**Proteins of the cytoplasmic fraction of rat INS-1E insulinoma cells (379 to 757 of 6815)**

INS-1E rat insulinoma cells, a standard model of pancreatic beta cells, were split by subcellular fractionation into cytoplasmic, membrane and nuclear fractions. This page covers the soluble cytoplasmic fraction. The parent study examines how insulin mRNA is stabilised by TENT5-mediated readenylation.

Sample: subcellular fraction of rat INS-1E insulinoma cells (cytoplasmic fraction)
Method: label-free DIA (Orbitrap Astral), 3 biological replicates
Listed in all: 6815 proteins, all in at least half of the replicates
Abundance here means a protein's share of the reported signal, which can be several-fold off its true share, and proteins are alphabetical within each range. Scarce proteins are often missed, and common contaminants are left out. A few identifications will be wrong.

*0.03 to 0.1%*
symbol,accession,protein
Abracl,A0ABK0LMJ6,Costars family protein ABRACL
Acp1,P41498,Low molecular weight phosphotyrosine protein phosphatase
Ahcyl2,A0A8I6ABA9,Adenosylhomocysteinase-like 2
Aimp1,A0ABZ3NND7,Aminoacyl tRNA synthetase complex-interacting multifunctional protein 1
Ak1,A0A0G2K7Q6,Uncharacterized protein
Ap2b1,P62944,AP-2 complex subunit beta
Ap2m1,P84092,AP-2 complex subunit mu
Ass1,P09034,Argininosuccinate synthase
Atg7,Q641Y5,Ubiquitin-like modifier-activating enzyme ATG7
Bax,A0ABK0LZ45,"BCL2 associated X, apoptosis regulator"
Blvrb,A0A8I5ZUN1,Flavin reductase (NADPH)
Brat1,D3ZSM9,Integrator complex assembly factor BRAT1
Ca8,Q5PPN4,Carbonic anhydrase-related protein
Cpne3,D3ZLA3,Copine 3
Ctps1,A0A8I5ZZ52,CTP synthase
Cttn,D3ZGE6,Src substrate cortactin
Ddx19a,A0A8J8Y6U2,RNA helicase
Dnaja1,P63036,DnaJ homolog subfamily A member 1
Dpysl5,Q9JHU0,Dihydropyrimidinase-related protein 5
Eea1,A0A8I6AIN6,Early endosome antigen 1
Eif2s1,P68101,Eukaryotic translation initiation factor 2 subunit 1
Eif2s2,A6KI11,Eukaryotic translation initiation factor 2 subunit 2
Gle1,A0A8I6A4N4,GLE1 RNA export mediator
Got1,P13221,"Aspartate aminotransferase, cytoplasmic"
Hdgf,Q8VHK7,Hepatoma-derived growth factor
Hmgb3,A0A0G2JVF5,High mobility group box 3 like 1
Hspa5,P06761,Endoplasmic reticulum chaperone BiP
Hsph1,Q66HA8,Heat shock protein 105 kDa
Iars1,F1LS86,"Isoleucine--tRNA ligase, cytoplasmic"
Ide,P35559,Insulin-degrading enzyme
LOC120101528,A0A8I6GI39,Spermidine synthase
Lta4h,P30349,Leukotriene A-4 hydrolase
Map1lc3a,Q6XVN8,Microtubule-associated protein 1 light chain 3 alpha
Mars1,A0A8I5ZKR4,"Methionine--tRNA ligase, cytoplasmic"
Mcm3,D3ZFP4,DNA replication licensing factor MCM3
Mcm5,A0ABK0LW71,DNA replication licensing factor MCM5
Myl12b,P18666,Myosin regulatory light chain 12B
Myl6,Q64119,Myosin light polypeptide 6
Naa15,D3ZD89,"N(alpha)-acetyltransferase 15, NatA auxiliary subunit"
Nit2,Q497B0,Omega-amidase NIT2
Pdcd5,M0RAY1,Programmed cell death protein 5
Pfn2,Q9EPC6,Profilin-2
Plcxd3,D4A1H2,"Phosphatidylinositol-specific phospholipase C, X domain containing 3"
Prps1l1,M0RBK1,ribose-phosphate diphosphokinase
Psat1,A0A0G2KAC0,Phosphoserine aminotransferase
Psma2,P17220,Proteasome subunit alpha type-2
Psma3,P18422,Proteasome subunit alpha type-3
Psmb2,P40307,Proteasome subunit beta type-2
Psmc2,G3V7L6,26S proteasome regulatory subunit 7
Psmc3,Q63569,26S proteasome regulatory subunit 6A
Psmc4,Q63570,26S proteasome regulatory subunit 6B
Psmd1,G3V8B6,26S proteasome non-ATPase regulatory subunit 1
Psmd12,Q5XIC6,26S proteasome non-ATPase regulatory subunit 12
Psmd13,B0BN93,26S proteasome non-ATPase regulatory subunit 13
Psmd4,A6K2U1,26S proteasome non-ATPase regulatory subunit 4
Psmd8,F1LMQ3,26S proteasome non-ATPase regulatory subunit 8
Ptpa,A0ABK0LHB2,Serine/threonine-protein phosphatase 2A activator
Rab7a,P09527,Ras-related protein Rab-7a
Rack1,P63245,Small ribosomal subunit protein RACK1
Rnh1,E2RUH2,Ribonuclease inhibitor
Rpl10a,P62907,Large ribosomal subunit protein uL1
Rpl12,P23358,Large ribosomal subunit protein uL11
Rpl15l3,A0A8I6A471,Ribosomal protein L15
Rpl26,A0ABK0LX71,Ribosomal protein L26
Rpl27a,P18445,Large ribosomal subunit protein uL15
Rpl6,P21533,Large ribosomal subunit protein eL6
Rpl8,P62919,Large ribosomal subunit protein uL2
Rps11,P62282,Small ribosomal subunit protein uS17
Rps19,P17074,Small ribosomal subunit protein eS19
Rps26,P62856,Small ribosomal subunit protein eS26
Rps6ka3,A0ABK0L4K6,Ribosomal protein S6 kinase
Rps7,P62083,Small ribosomal subunit protein eS7
Sar1a,Q6AY18,small monomeric GTPase
Septin8,A0A0G2K7G7,Septin
Septin9,A0A8I5ZNH9,Septin-9
Set,Q63945,Protein SET
Sncb,Q63754,Beta-synuclein
Snrpe,A0A8I6G8H1,Small nuclear ribonucleoprotein E
Snx2,F7ENB2,Sorting nexin-2
Spr,P18297,Sepiapterin reductase
Sptbn1,A0ABK0L8D0,Spectrin beta chain
Strap,Q5XIG8,Serine-threonine kinase receptor-associated protein
Sumo3,Q5XIF4,Small ubiquitin-related modifier 3
Tbcb,Q1RP74,Tubulin-folding cofactor B
Tpd52l2,Q6PCT3,Tumor protein D54
Twf1,Q5RJR2,Twinfilin-1
Uba2,F1LS72,SUMO-activating enzyme subunit 2
Ubqln2,D4AA63,Ubiquilin 2
Ubxn1,Q499N6,UBX domain-containing protein 1
Ugp2,Q4V8I9,UTP--glucose-1-phosphate uridylyltransferase
Uso1,P41542,General vesicular transport factor p115
Xpo1,Q80U96,Exportin-1
Zscan12,A0A0G2K4Z9,Large ribosomal subunit protein eL8

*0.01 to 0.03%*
symbol,accession,description
Aars1,P50475,"Alanine--tRNA ligase, cytoplasmic"
Aarsd1,Q5XI97,Alanyl-tRNA editing protein Aarsd1
Acyp1,A0A0G2K899,acylphosphatase
Adk,Q64640,Adenosine kinase
Adrm1,Q9JMB5,Proteasomal ubiquitin receptor ADRM1
Adsl,A0A8I5ZTN5,Adenylosuccinate lyase
Ahcyl1,A0A8I5ZSX3,Adenosylhomocysteinase-like 1
Ahsa1,B0BN63,Activator of 90 kDa heat shock protein ATPase homolog 1
Aimp2,Q32PX2,Aminoacyl tRNA synthase complex-interacting multifunctional protein 2
Aip,Q5FWY5,AH receptor-interacting protein
Akr7a2,Q8CG45,Aflatoxin B1 aldehyde reductase member 2
Amph,O08838,Amphiphysin
Ankfy1,A0A8I5Y6Q8,Ankyrin repeat and FYVE domain containing 1
Ap2a1,D3ZUY8,AP-2 complex subunit alpha
Ap2s1,P62744,AP-2 complex subunit sigma
Ap3b2,A0ABK0LB40,AP-3 complex subunit beta
Ap3d1,A0A8I6AM24,AP-3 complex subunit delta-1
Ap3m1,A0A8I6AGN0,Adaptor related protein complex 3 subunit mu 1
Appl2,B4F779,DCC-interacting protein 13-beta
Arf4,A0A8I6AL60,ADP-ribosylation factor 4
Arfip1,Q9JHU5,Arfaptin-1
Arl3,P37996,ADP-ribosylation factor-like protein 3
Arpc5l,A1L108,Actin-related protein 2/3 complex subunit 5-like protein
Atox1,Q9WUC4,Copper transport protein ATOX1
Atp6v1c1,Q5FVI6,V-type proton ATPase subunit C 1
Atp6v1g1,A0A8I6B3N3,V-type proton ATPase subunit G
Atp6v1h,A0A0G2K9J2,V-type proton ATPase subunit H
Atxn10,Q9ER24,Ataxin-10
Bag6,Q6MG49,Large proline-rich protein BAG6
Birc6,A0A0G2JZ53,Dual E2 ubiquitin-conjugating enzyme/E3 ubiquitin-protein ligase BIRC6
Bloc1s6,Q4V8A6,Biogenesis of lysosome-related organelles complex 1 subunit 6
Blvra,Q6AZ33,Biliverdin reductase A
Bola2,A0A8I6AEV8,BolA-like protein 2
Btf3,F7EZE5,Transcription factor BTF3
Ca2,P27139,Carbonic anhydrase 2
Cacybp,Q6AYK6,Calcyclin-binding protein
Cad,A0A8I5ZMM2,Multifunctional protein CAD
Calb1,P07171,Calbindin
Camk2b,F1LUE2,calcium/calmodulin-dependent protein kinase
Cand2,Q9R0L4,Cullin-associated NEDD8-dissociated protein 2
Capza1,B2GUZ5,F-actin-capping protein subunit alpha-1
Capzb,Q5XI32,F-actin-capping protein subunit beta
Carhsp1,Q9WU49,Calcium-regulated heat stable protein 1
Casp3,P55213,Caspase-3
Cast,P27321,Calpastatin
Cd2ap,F1LRS8,CD2-associated protein
Cdc42,Q8CFN2,Cell division control protein 42 homolog
Cdk5,Q03114,Cyclin-dependent kinase 5
Cep41,Q4KM37,Centrosomal protein of 41 kDa
Cops2,P61203,COP9 signalosome complex subunit 2
Cops5,F7EUU4,COP9 signalosome complex subunit 5
Cops6,A0ABK0L7E1,COP9 signalosome complex subunit 6
Coro1b,A0A8I5ZSU6,Coronin
Coro7,O35828,Coronin-7
Cpe,P15087,Carboxypeptidase E
Cul1,A0A8I5ZSD2,Cullin 1
Cul2,D4A0H4,Cullin 2
Cyrib,A0A0G2K4V6,CYFIP related Rac1 interactor B
Dcps,A0A8J8XPQ6,m7GpppX diphosphatase
Dctn4,Q9QUR2,Dynactin subunit 4
Ddb1,A0ABK0LHY0,Damage-specific DNA binding protein 1
Ddhd2,D3ZJ91,DDHD domain containing 2
Ddx1,Q641Y8,ATP-dependent RNA helicase DDX1
Ddx3x,D4ADE8,RNA helicase
Ddx3y,A0A0G2K9N3,RNA helicase
Ddx6,D3ZD73,Probable ATP-dependent RNA helicase DDX6
Denr,D3ZU54,Density-regulated protein
Dera,F1M1H0,deoxyribose-phosphate aldolase
Dhfr,Q920D2,Dihydrofolate reductase
Dhx15,D3ZD97,RNA helicase
Dnm1,A0A8I6ALW7,dynamin GTPase
Dnm2,P39052,Dynamin-2
Dnm3,A0A8I6A8P1,dynamin GTPase
Dnpep,A0A8I6A8L3,Aspartyl aminopeptidase
Dync1i2,Q62871,Cytoplasmic dynein 1 intermediate chain 2
Dync1li1,Q9QXU8,Cytoplasmic dynein 1 light intermediate chain 1
Echdc1,Q6AYG5,Ethylmalonyl-CoA decarboxylase
Eef1e1,A0ABK0LXJ9,Eukaryotic translation elongation factor 1 epsilon 1
Ehd1,Q641Z6,EH domain-containing protein 1
Eif1b,A0A8I5ZL75,Eukaryotic translation initiation factor 1B
Eif2s3,P81795,"Eukaryotic translation initiation factor 2 subunit 3, X-linked"
Eif3b,Q4G061,Eukaryotic translation initiation factor 3 subunit B
Eif3g,Q5RK09,Eukaryotic translation initiation factor 3 subunit G
Eif3h,Q6P9U8,Eukaryotic translation initiation factor 3 subunit H
Eif3m,D3ZAZ0,Eukaryotic translation initiation factor 3 subunit M
Eif4g1,D3ZU13,Eukaryotic translation initiation factor 4 gamma 1
Eif5,Q07205,Eukaryotic translation initiation factor 5
Eif6,Q3KRD8,Eukaryotic translation initiation factor 6
Elob,P62870,Elongin-B
ENSRNOG00000063545,A0A8I5ZYB0,Rad60/SUMO-like domain-containing protein
Epm2aip1,F1M471,EPM2A interacting protein 1
Fh,P14408,"Fumarate hydratase, mitochondrial"
G6pc1,F7EVD4,Proteasome activator complex subunit 3
Gart,G3V918,Trifunctional purine biosynthetic protein adenosine-3
Gdap1l1,A0ABK0LQX7,Ganglioside-induced differentiation-associated protein 1-like 1
Gmfb,Q63228,Glia maturation factor beta
Gmps,Q4V7C6,GMP synthase [glutamine-hydrolyzing]
Gnpda1,A0A8I6AB87,Glucosamine-6-phosphate isomerase
Gnpda2,B5DEZ6,Glucosamine-6-phosphate deaminase 2
Gps1,P97834,COP9 signalosome complex subunit 1
Gsdma,D3ZA32,Gasdermin A
Gstm4,Q5BK56,Glutathione S-transferase Mu 4
Gtpbp1,D2XV59,GTP-binding protein 1
Hadh,Q9WVK7,"Hydroxyacyl-coenzyme A dehydrogenase, mitochondrial"
Hagh,O35952,"Hydroxyacylglutathione hydrolase, mitochondrial"
Hnrnpab,A0A8J8XXQ6,Heterogeneous nuclear ribonucleoprotein A/B
Hnrnpd,Q9JJ54,Heterogeneous nuclear ribonucleoprotein D0
Hpcal1,P62749,Hippocalcin-like protein 1
Hsp90b1,Q66HD0,Endoplasmin
Idi1,A0A0H2UHN2,Isopentenyl-diphosphate Delta-isomerase 1
Impdh1,D3ZLZ7,Inosine-5'-monophosphate dehydrogenase 1
Ipo5,A0ABK0LI94,Importin 5
Ipo9,D4A857,Importin 9
Isoc1,F2Z3T7,Isochorismatase domain-containing protein 1
Kars1,A0A8I5ZPX4,Lysine--tRNA ligase
Klc1,P37285,Kinesin light chain 1
Lancl2,Q68FQ9,LanC-like protein 2
Lasp1,Q99MZ8,LIM and SH3 domain protein 1
LOC134483817,F1M2Q3,60S ribosomal protein L7a
Lrba,A0A0G2JYR4,Lipopolysaccharide-responsive and beige-like anchor protein
Magoh,Q27W02,Protein mago nashi homolog
Map1lc3b,Q62625,Microtubule-associated protein 1 light chain 3 beta
Map2k2,P36506,Dual specificity mitogen-activated protein kinase kinase 2
Map2k4,A0A8I5ZS39,mitogen-activated protein kinase kinase
Map3k3,A0A8I6A3I3,Mitogen activated protein kinase kinase kinase 3
Map4,A0A8I6ART8,Microtubule-associated protein
Mapk1,P63086,Mitogen-activated protein kinase 1
Mapk13,G3V618,mitogen-activated protein kinase
Mapk15,Q9Z2A6,Mitogen-activated protein kinase 15
Masp2,A0ABK0M2R6,MBL associated serine protease 2
Mat1a,F1LZ34,S-adenosylmethionine synthase
Mat2a,P18298,S-adenosylmethionine synthase isoform type-2
Mcm2,D3ZP96,DNA replication licensing factor MCM2
Mcm4,G3V681,DNA replication licensing factor MCM4
Mcm6,A9CMB8,DNA replication licensing factor MCM6
Memo1,Q4QQR9,Protein MEMO1
Mettl18,Q4KM84,Histidine protein methyltransferase 1 homolog
Mob1b,A0A8I6AAQ1,MOB kinase activator 1B
Mtcl3,A0ABK0L8H3,MTCL family member 3
Mthfd1,P27653,"C-1-tetrahydrofolate synthase, cytoplasmic"
Mvd,Q62967,Diphosphomevalonate decarboxylase
Mvp,A0A140TAE0,Major vault protein
Myl9,B0BMS8,Myosin light chain 9
Nampt,Q80Z29,Nicotinamide phosphoribosyltransferase
Nasp,Q66HD3,Nuclear autoantigenic sperm protein
Ndrg3,D4ACZ5,Protein NDRG3-like
Nmral1,A0A0G2K5K3,NmrA-like family domain-containing protein 1
Nmt1,Q8K1Q0,Glycylpeptide N-tetradecanoyltransferase 1
Nploc4,Q9ES54,Nuclear protein localization protein 4 homolog
Nt5c2,D3ZMY7,Cytosolic purine 5'-nucleotidase
Nucks1,Q9EPJ0,Nuclear ubiquitous casein and cyclin-dependent kinase substrate 1
Nudcd1,A0A8I6AGF4,NudC domain-containing protein 1
Nudt11,D3ZYH3,Diphosphoinositol polyphosphate phosphohydrolase 3-alpha
Nudt5,Q6AY63,ADP-sugar pyrophosphatase
Pak2,Q64303,Serine/threonine-protein kinase PAK 2
Pcyt1a,P19836,Choline-phosphate cytidylyltransferase A
Pdcd6,G3V7W1,Programmed cell death protein 6
Pdcd6ip,Q9QZA2,Programmed cell death 6-interacting protein
Pdia3,P11598,Protein disulfide-isomerase A3
Pdxdc1,G3V6B0,Pyridoxal-dependent decarboxylase domain-containing protein 1
Pfas,D4AB17,Phosphoribosylformylglycinamidine synthase
Pgd,P85968,"6-phosphogluconate dehydrogenase, decarboxylating"
Pgls,P85971,6-phosphogluconolactonase
Phyhipl,Q6AYN4,Phytanoyl-CoA hydroxylase-interacting protein-like
Pik3ca,A0A0G2K344,"Phosphatidylinositol 4,5-bisphosphate 3-kinase catalytic subunit alpha isoform"
Pin4,M0RCP9,Peptidyl-prolyl cis-trans isomerase
Pip4k2c,G3V9W5,Phosphatidylinositol 5-phosphate 4-kinase type-2 gamma
Pir,Q5M827,Pirin
Pmm2,A0A8I6ADT0,Phosphomannomutase
Ppat,A0A8I6A2E8,Amidophosphoribosyltransferase
Ppm1e,Q80Z30,Protein phosphatase 1E
Ppm1g,F1LNI5,Protein phosphatase 1G
Ppme1,Q4FZT2,Protein phosphatase methylesterase 1
Ppp1cb,P62142,Serine/threonine-protein phosphatase PP1-beta catalytic subunit
Ppp1r7,Q5HZV9,Protein phosphatase 1 regulatory subunit 7
Ppp2ca,P63331,Serine/threonine-protein phosphatase 2A catalytic subunit alpha isoform
Ppp2r2a,P36876,Serine/threonine-protein phosphatase 2A 55 kDa regulatory subunit B alpha isoform
Ppp3ca,P63329,Protein phosphatase 3 catalytic subunit alpha
Ppp5c,P53042,Serine/threonine-protein phosphatase 5
Ppp6c,Q64620,Serine/threonine-protein phosphatase 6 catalytic subunit
Prep,O70196,Prolyl endopeptidase
Prepl,A0A0G2JX67,Prolyl endopeptidase
Prkacb,P68182,cAMP-dependent protein kinase catalytic subunit beta
Prpsap1,G3V7B5,Phosphoribosyl pyrophosphate synthetase-associated protein 1
Prrc1,Q3T1I4,Protein PRRC1
Psmb5,G3V7Q6,Proteasome subunit beta
Psmb6,P28073,Proteasome subunit beta type-6
Psmc6,G3V6W6,26S proteasome regulatory subunit 10B
Psmd5,G3V8G2,26S proteasome non-ATPase regulatory subunit 5
Psmd9,Q9WTV5,26S proteasome non-ATPase regulatory subunit 9
Psme1,Q6P9V7,Proteasome activator complex subunit 1
Psme2,Q63798,Proteasome activator complex subunit 2
Psmg3,D3ZIU2,Proteasome assembly chaperone 3
Psph,Q5M819,Phosphoserine phosphatase
Ptar1,D3ZWG9,Protein prenyltransferase alpha subunit repeat containing 1
Ptpn11,P41499,Tyrosine-protein phosphatase non-receptor type 11
Pycr3,A0A8I5Y6S6,Pyrroline-5-carboxylate reductase 3
Qars1,Q66H61,Glutamine--tRNA ligase
Rab10,Q5RKJ9,small monomeric GTPase
Rab1b,A0A8I6B6G5,small monomeric GTPase
Rangap1,A0A0G2K5R3,Ran GTPase-activating protein 1
Rbbp7,Q71UF4,Histone-binding protein RBBP7
Rbm8a,Q27W01,RNA-binding protein 8A
Rdx,A0A0G2K095,Radixin
Rem2,Q9WTY2,GTP-binding protein REM 2
Rpl10,Q6PDV7,Large ribosomal subunit protein uL16
Rpl10-ps14,A0A8I5ZQF6,"Ribosomal protein L10, pseudogene 14"
Rpl13a,P35427,Large ribosomal subunit protein uL13
Rpl15,P61314,Large ribosomal subunit protein eL15
Rpl18a,P62718,Large ribosomal subunit protein eL20
Rpl19,P84100,Large ribosomal subunit protein eL19
Rpl21l1,A0A8I6A5T5,Large ribosomal subunit protein eL21
Rpl28l4,A0ABK0LYR3,Large ribosomal subunit protein eL28
Rpl29,P25886,Large ribosomal subunit protein eL29
Rpl3,P21531,Large ribosomal subunit protein uL3
Rpl30,P62890,Large ribosomal subunit protein eL30
Rpl32l1,D3ZWL0,Ribosomal protein L32 like 1
Rpl35al10,A0A8I6GLI9,Large ribosomal subunit protein eL33
Rpl36,P39032,Large ribosomal subunit protein eL36
Rpl38,P63174,Large ribosomal subunit protein eL38
Rpl39,P62893,Large ribosomal subunit protein eL39
Rpl5,P09895,Large ribosomal subunit protein uL18
Rps12l11,A0ABK0M3X9,40S ribosomal protein S12
Rps17,P04644,Small ribosomal subunit protein eS17
Rps2-ps44,Q6P9V0,40S ribosomal protein S2
Rps27a,P62982,Ubiquitin-ribosomal protein eS31 fusion protein
Rps27l,P24051,Small ribosomal subunit protein eS27-like
Rtcb,Q6AYT3,RNA-splicing ligase RtcB homolog
Rwdd1,Q99ND9,RWD domain-containing protein 1
Scyl1,Q5M9F8,N-terminal kinase-like protein
Sec13,Q5XFW8,Protein SEC13 homolog
Sec24c,A0A0G2K626,"SEC24 homolog C, COPII coat complex component"
Sephs1,D3ZFY0,"Selenide, water dikinase 1"
Septin10,Q5PQK1,Septin-10
Septin5,Q9JJM9,Septin-5
Septin7,Q9WVC0,Septin-7
Serbp1,Q6AXS5,SERPINE1 mRNA-binding protein 1
Serpinb6a,A0ABK0LM84,Serpin B6
Sgta,A0A8I6A276,Small glutamine rich tetratricopeptide repeat co-chaperone alpha
Sh3bgrl3,F7FNU3,SH3 domain-binding glutamic acid-rich-like protein 3
Skp1,Q6PEC4,S-phase kinase-associated protein 1
Slk,A0A8I6A6A2,non-specific serine/threonine protein kinase
Snca,P37377,Alpha-synuclein
Snd1,Q66X93,Staphylococcal nuclease domain-containing protein 1
Snrpd1,A6KNE7,Small nuclear ribonucleoprotein Sm D1
Snrpd2,F7FB70,snRNP core protein D2
Snx5,B1H267,Sorting nexin-5
Sord,P27867,Sorbitol dehydrogenase
Sptbn4,A0A0G2K677,"Spectrin, beta, non-erythrocytic 4"
Ssb,F7FK94,Small RNA binding exonuclease protection factor La
Stard10,A0A0G2KB11,START domain-containing protein 10
Stat1,F1M9D6,Signal transducer and activator of transcription
Stat3,P52631,Signal transducer and activator of transcription 3
Stk32c,D4A3D9,Serine/threonine-protein kinase 32C
Sytl4,A0A8I5ZMC6,Synaptotagmin-like protein 4
Tcea1,Q4KLL0,Transcription elongation factor A protein 1
Tcp11l2,Q568Z0,T-complex protein 11-like protein 2
Thada,D3ZVT2,tRNA (32-2'-O)-methyltransferase regulator THADA
Thop1,P24155,Thimet oligopeptidase
Thumpd1,Q5M943,THUMP domain-containing protein 1
Tigar,A0A0G2K8S8,"Fructose-2,6-bisphosphatase TIGAR"
Tiprl,A2VCX1,TIP41-like protein
Tnik,A0A8I5ZQ07,non-specific serine/threonine protein kinase
Tomm34,A0A8I6AAW4,Mitochondrial import receptor subunit TOM34
Tpd52,A0A8I6A6K8,Tumor protein D52
Tpm4,P09495,Tropomyosin alpha-4 chain
Tpp2,Q64560,Tripeptidyl-peptidase 2
Trim28,O08629,Transcription intermediary factor 1-beta
Trnt1,Q4VBH2,"CCA tRNA nucleotidyltransferase 1, mitochondrial"
Tsnax,Q9JHB5,Translin-associated protein X
Ube2e2,A0ABK0LL26,Ubiquitin-conjugating enzyme E2E 2
Ube2o,A0A8I6A0W6,(E3-independent) E2 ubiquitin-conjugating enzyme
Ubfd1,G3V8E4,Ubiquitin family domain containing 1
Ubqln1,A0A8I5ZXD7,Ubiquilin 1
Ubr4,A0A0G2JU89,Ubiquitin protein ligase E3 component n-recognin 4
Ufd1,Q9ES53,Ubiquitin recognition factor in ER-associated degradation protein 1
Ufm1,Q5BJP3,Ubiquitin-fold modifier 1
Usp5,D3ZVQ0,Ubiquitin carboxyl-terminal hydrolase
Vars1,Q04462,Valine--tRNA ligase
Vasp,F7EWC1,Vasodilator-stimulated phosphoprotein
Vcl,P85972,Vinculin
Vta1,A0A096MKH2,Vesicle trafficking 1
Vwa5b2,D4A7U5,von Willebrand factor A domain containing 5B2
Wdr37,A0A8I6AE33,WD repeat-containing protein 37
Ybx1,P62961,Y-box-binding protein 1
Ybx2,D4A3P0,Y box binding protein 2